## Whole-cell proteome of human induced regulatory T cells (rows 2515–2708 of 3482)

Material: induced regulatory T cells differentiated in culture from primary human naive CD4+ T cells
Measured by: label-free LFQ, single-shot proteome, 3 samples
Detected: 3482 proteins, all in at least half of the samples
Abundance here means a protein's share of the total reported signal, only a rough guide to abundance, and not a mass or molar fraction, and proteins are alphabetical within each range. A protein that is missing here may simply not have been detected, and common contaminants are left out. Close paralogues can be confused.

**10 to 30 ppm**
gene	accession
AAMDC	Q9H7C9
ABCD3	P28288
ACO1	P21399
ACTR1A	P61163
ADO	Q96SZ5
AKT1	P31749
ALDH1B1	P30837
ANKFY1	Q9P2R3
ASH2L	Q9UBL3
ATG3	Q9NT62
ATXN3	P54252
BAG1	Q99933
BCL10	O95999
BOP1	Q14137
CARM1	Q86X55
CASP2	P42575
CASP4/CASP5	P49662
CASP8	Q14790
CBL	P22681
CBR4	Q8N4T8
CC2D1B	Q5T0F9
CCDC9	Q9Y3X0
CCDC97	Q96F63
CCNK	O75909
CCZ1/CCZ1B	P86791
CD2BP2	O95400
CD46	P15529
CDC40	O60508
CDC42SE2	Q9NRR3
CEMIP2	Q9UHN6
CHCHD4	Q8N4Q1
CHMP2A	O43633
CIB1	Q99828
CLASP2	O75122
COG7	P83436
COPS8	Q99627
CPT2	P23786
CRYZL1	O95825
DAP3	P51398
DCAF13	Q9NV06
DDHD2	O94830
DGLUCY	Q7Z3D6
DNAJC13	O75165
EIF2B4	Q9UI10
ELF1	P32519
EMB	Q6PCB8
F8A1	P23610
FAF1	Q9UNN5
FBXO6	Q9NRD1
FDXR	P22570
FHIP2A	Q5W0V3
FLYWCH2	Q96CP2
FOXK1	P85037
FOXP3	Q9BZS1
FSCN1	Q16658
FTO	Q9C0B1
GABARAPL2	P60520
GALE	Q14376
GALT	P07902
GIGYF2	Q6Y7W6
GIPC1	O14908
GMDS	O60547
GMPR2	Q9P2T1
GNS	P15586
GPD2	P43304
GRAP	Q13588
GTF2E2	P29084
GTPBP1	O00178
HDAC2	Q92769
HELLS	Q9NRZ9
HEXA	P06865
HK2	P52789
HSPBP1	Q9NZL4
ICAM1	P05362
IDI1	Q13907
INTS14	Q96SY0
ISCA2	Q86U28
ITPR3	Q14573
KDM1A	O60341
KIF22	Q14807
KLC2	Q9H0B6
LAMTOR3	Q9UHA4
LEMD3	Q9Y2U8
LEO1	Q8WVC0
LGALS8	O00214
LIME1	A0A087WT39
LIN7C	Q9NUP9
LRRC8C	Q8TDW0
LSM12	Q3MHD2
LSR	Q86X29
MAD2L1	Q13257
MEPCE	Q7L2J0
METTL26	Q96S19
MGST3	O14880
MIEN1	Q9BRT3
MLEC	Q14165
MORC3	Q14149
MOV10	Q9HCE1
MRPL14	Q6P1L8
MRPL3	P09001
MRPL39	Q9NYK5
MRPL4	Q9BYD3
MRPS14	O60783
MRPS17	Q9Y2R5
MX2	P20592
MYO5A	Q9Y4I1
N4BP1	O75113
NBEAL1	Q6ZS30
NCBP3	Q53F19
NDRG3	Q9UGV2
NDUFAF4	Q9P032
NDUFB7	P17568
NEMF	O60524
NIPSNAP2	O75323
NMT2	O60551
NTMT1	Q9BV86
NTPCR	Q9BSD7
PAF1	Q8N7H5
PDHX	O00330
PGGT1B	P53609
PI4KA	P42356
PLEKHO2	Q8TD55
PNPT1	Q8TCS8
POLE3	Q9NRF9
POLR2J/POLR2J2/POLR2J3	P52435
POLR2L	P62875
PPAN	Q9NQ55
PPIF	P30405
PPP1R21	Q6ZMI0
PPP1R9B	Q96SB3
PPP3R1	P63098
PPP4C	P60510
PRKCB	P05771
PRPSAP1	Q14558
PTRH2	Q9Y3E5
PYCR3	Q53H96
RABEP1	Q15276
RBM28	Q9NW13
RBM38/RBM24	Q9H0Z9
RHOF	Q9HBH0
RIPK1	Q13546
RNF40	O75150
RPAP3	Q9H6T3
RRP15	Q9Y3B9
SCFD1	Q8WVM8
SHOC2	Q9UQ13
SLAIN2	Q9P270
SLAMF1	Q13291
SMARCA4	P51532
SMARCAD1	Q9H4L7
SOAT1	P35610
SOS1/SOS2	Q07889
SPPL2A	Q8TCT8
STK17B	O94768
STK38	Q15208
SUPV3L1	Q8IYB8
SUZ12	Q15022
SYF2	O95926
SYTL1	Q8IYJ3
TAB1	Q15750
TAF10	Q12962
TATDN1	Q6P1N9
TBC1D2B	Q9UPU7
TBC1D5	Q92609
TDP1	Q9NUW8
TEX264	Q9Y6I9
TIGAR	Q9NQ88
TIMM10	P62072
TLE3	Q04726
TMA16	Q96EY4
TMED5	Q9Y3A6
TMF1	P82094
TNFRSF18	Q9Y5U5
TPX2	Q9ULW0
TRA2A	Q13595
TREX1	Q9NSU2
TTC39C	Q8N584
TTN	Q8WZ42
UBE2A	P49459
UBE2C	O00762
UBE2R2	Q712K3
UBE3C	Q15386
UPF2	Q9HAU5
UTP15	Q8TED0
UTP23	Q9BRU9
VAMP3	Q15836
VPS11	Q9H270
VPS51	Q9UID3
VTI1B	Q9UEU0
WDR33	Q9C0J8
WDR70	Q9NW82
YTHDC1	Q96MU7
ZNF638	Q14966
ZW10	O43264